RELN Reelin in Sus scrofa

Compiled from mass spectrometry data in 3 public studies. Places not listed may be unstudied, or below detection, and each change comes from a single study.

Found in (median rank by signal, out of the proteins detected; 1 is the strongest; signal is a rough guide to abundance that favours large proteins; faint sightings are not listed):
• cerebrospinal fluid	no. 200 of 740 (1 study)
• granulosa cells	no. 730 of 3100 (1 study)
• blood plasma	no. 570 of 1000 (1 study)